**Protein content of the rat heart left atrium [1-216 of 5628]**

Samples of the left atrial free wall were collected from healthy rats and analysed by label-free mass spectrometry after high-pH peptide fractionation. The left atrium receives oxygenated blood from the lungs and passes it to the left ventricle, and its thin wall contains both working myocardium and cells that secrete natriuretic peptides.

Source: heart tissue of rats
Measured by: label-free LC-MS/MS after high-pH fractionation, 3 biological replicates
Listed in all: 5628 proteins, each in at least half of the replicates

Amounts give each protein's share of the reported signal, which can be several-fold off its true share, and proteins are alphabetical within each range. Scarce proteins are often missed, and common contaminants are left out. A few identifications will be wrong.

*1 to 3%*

| Gene | Protein name |
| --- | --- |
| Aco2 | Aconitate hydratase, mitochondrial |
| Actc1 | Actin, alpha cardiac muscle 1 |
| Alb | albumin |
| Atp2a2 | ATPase, Ca++ transporting, cardiac muscle, slow twitch 2 |
| Atp5b | ATP synthase, H+ transporting, mitochondrial F1 complex, beta polypeptide |
| Atp5f1a | ATP synthase F(1) complex subunit alpha, mitochondrial |
| ENSRNOG00000048955 | beta-globin |
| Hba-a2 | hemoglobin, alpha 1 |
| Mdh2 | Malate dehydrogenase, mitochondrial |
| Myh6 | myosin, heavy chain 6, cardiac muscle, alpha |
| Slc25a4 | solute carrier family 25 (mitochondrial carrier |

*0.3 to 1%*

| Gene name | Protein |
| --- | --- |
| A1i3 | C3 and PZP-like, alpha-2-macroglobulin domain containing 8 |
| Acadl | Long-chain specific acyl-CoA dehydrogenase, mitochondrial |
| Acat1 | Acetyl-CoA acetyltransferase, mitochondrial |
| Actn2 | actinin alpha 2 |
| Ahnak | AHNAK nucleoprotein |
| Aldoa | aldolase A, fructose-bisphosphate |
| Anxa6 | annexin A6 |
| Atp5po | ATP synthase peripheral stalk subunit OSCP, mitochondrial |
| C3 | complement component 3 |
| Ckb | creatine kinase, brain |
| Ckm | creatine kinase, muscle |
| Cryab | Alpha-crystallin B chain |
| Eno3 | Beta-enolase |
| ENSRNOG00000034093 | Uncharacterized protein |
| Etfa | electron-transfer-flavoprotein, alpha polypeptide |
| Gapdh | glyceraldehyde-3-phosphate dehydrogenase |
| Got2 | glutamic-oxaloacetic transaminase 2, mitochondrial |
| Gpi | Glucose-6-phosphate isomerase |
| Hadha | Trifunctional enzyme subunit alpha, mitochondrial |
| Hbb | hemoglobin, beta |
| Hbb-b1 | Hemoglobin subunit beta-2 |
| Hsp90ab1 | heat shock protein 90 alpha (cytosolic), class B member 1 |
| Hspa5 | heat shock protein 5 |
| Hspd1 | 60 kDa heat shock protein, mitochondrial |
| Idh2 | isocitrate dehydrogenase 2 (NADP+), mitochondrial |
| Ldha | L-lactate dehydrogenase A chain |
| Ldhb | L-lactate dehydrogenase B chain |
| Mb | Myoglobin |
| Mdh1 | Malate dehydrogenase, cytoplasmic |
| Mug1 | murinoglobulin-2-like |
| Mybpc3 | myosin binding protein C, cardiac |
| Myl4 | myosin, light chain 4 |
| Myl7 | myosin, light chain 7, regulatory |
| Myom1 | myomesin 1 |
| Myom2 | myomesin 2 |
| Nnt | nicotinamide nucleotide transhydrogenase |
| Ogdh | 2-oxoglutarate dehydrogenase complex component E1 |
| Pgk1 | phosphoglycerate kinase 1 |
| Pkm | pyruvate kinase, muscle |
| Pygm | phosphorylase, glycogen, muscle |
| Pzp | pregnancy-zone protein |
| Ryr2 | Ryanodine receptor 2 |
| Sptan1 | spectrin, alpha, non-erythrocytic 1 |
| Srl | sarcalumenin |
| Tf | transferrin |
| Tubb4b | tubulin, beta 4B class IVb |
| Vcl | Vinculin |

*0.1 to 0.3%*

| Gene | Protein name |
| --- | --- |
| Acaa2 | acetyl-CoA acyltransferase 2 |
| Acadvl | acyl-CoA dehydrogenase, very long chain |
| Acsl1 | Long-chain-fatty-acid--CoA ligase 1 |
| Acss1 | acyl-CoA synthetase short-chain family member 1 |
| Actb | actin, beta |
| Agl | amylo-alpha-1, 6-glucosidase, 4-alpha-glucanotransferase |
| Ahsg | Alpha-2-HS-glycoprotein |
| Ak1 | adenylate kinase 1 |
| Akr1b1 | aldo-keto reductase family 1, member B1 (aldose reductase) |
| Aldh2 | aldehyde dehydrogenase 2 family (mitochondrial) |
| Aldh6a1 | aldehyde dehydrogenase 6 family, member A1 |
| Anxa2 | annexin A2 |
| Anxa5 | annexin A5 |
| Apoa1 | Apolipoprotein A-I |
| Atp1a1 | Sodium/potassium-transporting ATPase subunit alpha-1 |
| Atp1a2 | Sodium/potassium-transporting ATPase subunit alpha-2 |
| Atp5c1 | ATP synthase, H+ transporting, mitochondrial F1 complex, gamma polypeptide 1 |
| Atp5h | ATP synthase, H+ transporting, mitochondrial Fo complex, subunit d |
| Atp5j | ATP synthase, H+ transporting, mitochondrial Fo complex, subunit F6 |
| Atp5pb | ATP synthase peripheral stalk subunit b, mitochondrial |
| Ca1 | Carbonic anhydrase 1 |
| Ca2 | Carbonic anhydrase 2 |
| Cand1 | Cullin-associated NEDD8-dissociated protein 1 |
| Casq2 | calsequestrin 2 (cardiac muscle) |
| Cat | Catalase |
| Cfl1 | cofilin 1, non-muscle |
| Ckmt2 | creatine kinase, mitochondrial 2 |
| Cltc | clathrin, heavy chain (Hc) |
| Clu | clusterin |
| Col6a3 | collagen, type VI, alpha 3 |
| Cox4i1 | cytochrome c oxidase subunit IV isoform 1 |
| Cox5a | cytochrome c oxidase, subunit Va |
| Cpt1b | Carnitine O-palmitoyltransferase 1, muscle isoform |
| Cs | citrate synthase |
| Csrp3 | cysteine and glycine-rich protein 3 (cardiac LIM protein) |
| CYCA | TRIMCyp-like |
| Cycs | Cytochrome c, somatic |
| Decr1 | 2,4-dienoyl CoA reductase 1, mitochondrial |
| Des | desmin |
| Dlat | Dihydrolipoyllysine-residue acetyltransferase component of pyruvate dehydrogenase complex, mitochondrial |
| Dld | dihydrolipoamide dehydrogenase |
| Dlst | dihydrolipoamide S-succinyltransferase (E2 component of 2-oxo-glutarate complex) |
| Dmd | Dystrophin |
| Dpysl2 | Dihydropyrimidinase-related protein 2 |
| Dync1h1 | dynein cytoplasmic 1 heavy chain 1 |
| Echs1 | Enoyl-CoA hydratase, mitochondrial |
| Eef1a1 | Elongation factor 1-alpha 1 |
| Eef1a2 | eukaryotic translation elongation factor 1 alpha 2 |
| Eef2 | Elongation factor 2 |
| ENSRNOG00000022637 | Uncharacterized protein |
| ENSRNOG00000028543 | Uncharacterized protein |
| ENSRNOG00000047158 | selenium binding protein 1 |
| Etfb | Electron transfer flavoprotein subunit beta |
| Etfdh | electron-transferring-flavoprotein dehydrogenase |
| Fabp3 | Fatty acid-binding protein, heart |
| Fga | fibrinogen alpha chain |
| Fh | Fumarate hydratase, mitochondrial |
| Flna | filamin A, alpha |
| Flnc | Filamin-C |
| Gbas | glioblastoma amplified sequence |
| Gc | group specific component |
| Gdi2 | GDP dissociation inhibitor 2 |
| Glud1 | glutamate dehydrogenase 1 |
| Got1 | glutamic-oxaloacetic transaminase 1, soluble |
| H1-4 | Histone H1.4 |
| H2b | histone cluster 1, H2bc-like 1 |
| Hadh | Hydroxyacyl-coenzyme A dehydrogenase, mitochondrial |
| Hadhb | Trifunctional enzyme subunit beta, mitochondrial |
| Hba-a3 | globin, alpha |
| Hist1h4b | histone cluster 1, H4b |
| Hp | haptoglobin |
| Hprt1 | hypoxanthine phosphoribosyltransferase 1 |
| Hpx | Hemopexin |
| Hspa9 | Stress-70 protein, mitochondrial |
| Hspb1 | heat shock protein B1 |
| Idh3a | isocitrate dehydrogenase 3 (NAD+) alpha |
| Immt | inner membrane protein, mitochondrial |
| Ldb3 | LIM domain binding 3 |
| Lgals1 | Galectin-1 |
| Lmna | lamin A/C |
| LOC500712 | Serine protease inhibitor |
| Mybphl | Myosin-binding protein H-like |
| Naca | nascent polypeptide-associated complex alpha subunit |
| Ndufs1 | NADH dehydrogenase (ubiquinone) Fe-S protein 1 |
| Nme2 | Nucleoside diphosphate kinase B |
| Nppa | Natriuretic peptides A |
| Oxct1 | 3-oxoacid CoA transferase 1 |
| P4hb | Protein disulfide-isomerase |
| Pam | peptidylglycine alpha-amidating monooxygenase |
| Park7 | parkinson protein 7 |
| Pccb | propionyl CoA carboxylase, beta polypeptide |
| Pdha1l1 | pyruvate dehydrogenase (lipoamide) alpha 1-like 1 |
| Pdhb | pyruvate dehydrogenase (lipoamide) beta |
| Pdia3 | protein disulfide isomerase family A, member 3 |
| Pebp1 | phosphatidylethanolamine binding protein 1 |
| Pfkm | phosphofructokinase, muscle |
| Pgam1 | Phosphoglycerate mutase 1 |
| Pgam2 | Phosphoglycerate mutase 2 |
| Ppp2r1a | protein phosphatase 2, regulatory subunit A, alpha |
| Prdx1 | Peroxiredoxin-1 |
| Prdx2 | peroxiredoxin 2 |
| Prdx3 | peroxiredoxin 3 |
| Prdx5 | peroxiredoxin 5 |
| Prdx6 | peroxiredoxin 6 |
| Ptrf | polymerase I and transcript release factor |
| Pygb | phosphorylase, glycogen |
| Sdha | succinate dehydrogenase complex, subunit A, flavoprotein (Fp) |
| Sdhb | succinate dehydrogenase complex, subunit B, iron sulfur (Ip) |
| Serpina1 | serpin peptidase inhibitor, clade A (alpha-1 antiproteinase, antitrypsin), member 1 |
| Serpina3c | serine (or cysteine) proteinase inhibitor, clade A, member 3C |
| Serpinc1 | serpin peptidase inhibitor, clade C (antithrombin), member 1 |
| Slc25a11 | solute carrier family 25 (mitochondrial carrier |
| Slc25a12 | solute carrier family 25 (aspartate/glutamate carrier), member 12 |
| Slc25a3 | solute carrier family 25 (mitochondrial carrier, phosphate carrier), member 3 |
| Slc25a5 | ADP/ATP translocase 2 |
| Sod1 | superoxide dismutase 1, soluble |
| Sptbn1 | spectrin, beta, non-erythrocytic 1 |
| Sucla2 | succinate-CoA ligase, ADP-forming, beta subunit |
| Suclg1 | succinate-CoA ligase, alpha subunit |
| Suclg2 | succinate-CoA ligase, GDP-forming, beta subunit |
| Tln1 | talin 1 |
| Tpi1 | triosephosphate isomerase-like |
| Tpm1 | tropomyosin 1, alpha |
| Tuba1b | tubulin, alpha 1A |
| Tuba4a | Tubulin alpha-4A chain |
| Tufm | Elongation factor Tu, mitochondrial |
| Uba1 | ubiquitin-like modifier activating enzyme 1 |
| Uqcrc1 | Cytochrome b-c1 complex subunit 1, mitochondrial |
| Uqcrc2 | Cytochrome b-c1 complex subunit 2, mitochondrial |
| Uqcrfs1 | Cytochrome b-c1 complex subunit Rieske, mitochondrial |
| Vcp | Transitional endoplasmic reticulum ATPase |
| Vdac1 | Non-selective voltage-gated ion channel VDAC1 |
| Vdac2 | voltage-dependent anion channel 2 |
| Vim | vimentin |
| Ywhae | 14-3-3 protein epsilon |

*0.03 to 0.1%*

| Gene name | Description |
| --- | --- |
| Acsf2 | Medium-chain acyl-CoA ligase ACSF2, mitochondrial |
| Apoa4 | apolipoprotein A-IV |
| Bmp10 | Bone morphogenetic protein 10 |
| Eci1 | enoyl-CoA delta isomerase 1 |
| Ehd2 | EH domain-containing protein 2 |
| Fabp4 | fatty acid binding protein 4, adipocyte |
| Gpx1 | Glutathione peroxidase 1 |
| Hnrnpa2b1 | heterogeneous nuclear ribonucleoprotein A2/B1 |
| Hsp90b1 | heat shock protein 90, beta, member 1 |
| Hspa4 | heat shock protein 4 |
| Idh3B | isocitrate dehydrogenase 3 (NAD+) beta |
| Ivd | Isovaleryl-CoA dehydrogenase, mitochondrial |
| Lamc1 | laminin, gamma 1 |
| Lrpprc | leucine-rich pentatricopeptide repeat containing |
| Mccc1 | methylcrotonoyl-CoA carboxylase 1 (alpha) |
| Mt-co2 | Cytochrome c oxidase subunit 2 |
| Ndufs3 | NADH dehydrogenase (ubiquinone) Fe-S protein 3 |
| Ndufv1 | NADH dehydrogenase (ubiquinone) flavoprotein 1 |
| Pfn1 | Profilin-1 |
| RGD1303003 | homolog of zebrafish ES1 |
| Sptb | spectrin, beta, erythrocytic |
| Tnnt2 | troponin T type 2 (cardiac) |
| Ywhah | tyrosine 3-monooxygenase/tryptophan 5-monooxygenase activation protein, eta |

Alpha myosin heavy chain (Myh6) leads the list, and the atrial myosin light chains Myl7 and Myl4 are among the top proteins. Plasma proteins rank high, including hemoglobin, albumin, transferrin, complement C3, Mug1 and Pzp. They reflect blood held in this thin-walled chamber.